# Protein YjdN (yjdN), Escherichia coli

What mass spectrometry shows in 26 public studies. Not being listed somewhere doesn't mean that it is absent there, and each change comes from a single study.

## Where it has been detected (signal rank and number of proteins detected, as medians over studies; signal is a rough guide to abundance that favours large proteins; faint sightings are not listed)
- biofilm; rank 620 of 2100 (2 studies, 320 to 920)
- cultured cells (Escherichia coli with Escherichia phage hildybeyeler); rank 710 of 2400 (1 study)
- cultured cells; rank 850 of 2100 (19 studies, middle half 560 to 1100)

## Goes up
- fur deletion vs wild type, anaerobic growth — Escherichia coli K-12 MG1655 cells grown in MOPS glucose minimal medium — 2.2-fold (n=3)
- fur deletion vs wild type, aerobic growth — Escherichia coli K-12 MG1655 cells grown in MOPS glucose minimal medium — 2.4-fold (n=3)
- early stationary phase vs exponential phase — Escherichia coli K-12 DH5α cells grown in M9LB medium — 1.7-fold (n=3)
- lon E240K suppressor vs rnpA49 parent, both at 30 C — Escherichia coli K-12 MG1655 cultures — 1.3-fold (n=2)
- 5x rnpA49 amplification vs rnpA49 parent, both at 30 C — Escherichia coli K-12 MG1655 cultures — 1.3-fold (n=2)
- 5x rnpA49 amplification vs rnpA49 parent, both at 40 C — Escherichia coli K-12 MG1655 cultures — 1.3-fold (n=2)
- tolC ybjP double deletion vs wild type, exponential phase — Escherichia coli BW25113 cells grown in Mueller Hinton broth, exponential phase — quantified only in ΔtolC ΔybjP exponential (n=3)
- tolC ybjP double deletion vs wild type, stationary phase — Escherichia coli BW25113 cells grown in Mueller Hinton broth, stationary phase — 1.9-fold (n=3)
- Resc4 expression vs natural metC expression — soluble fraction of E. coli delta metC cells grown in minimal medium to stationary phase — 2.1-fold (n=3)

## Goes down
- TMN vs water control — biofilms of Escherichia coli strain Ec223 — 2.2-fold (n=4)
- TMN-selected variant TMN_2 vs parental strain, both water controls — biofilms of Escherichia coli variant TMN_2 derived from strain Ec1655 vs biofilms of Escherichia coli strain Ec1655 — 1.8-fold (n=4)
- aerobic vs anaerobic growth, wild type — Escherichia coli K-12 MG1655 cells grown in MOPS glucose minimal medium — 3.4-fold (n=3)
- 90 min outgrowth vs stationary phase (0 min) — Escherichia coli K-12 cells growing in LB — 1.9-fold (n=2)
- hfq deletion vs wild type — Escherichia coli K-12 MG1655 cells grown in Gutnick minimal medium and nitrogen-starved for 24 h — 11-fold (n=3)
- glucose plus casamino acids vs glucose only, strain LY177 — Escherichia coli cells grown in M9 minimal medium — quantified only in LY177 glucose (n=3)

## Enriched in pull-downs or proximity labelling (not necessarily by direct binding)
- PL6 probe enrichment vs DMSO — probe-labelled proteins enriched from live Escherichia coli K12 ΔpdxJ cells — 2.3-fold (n=3)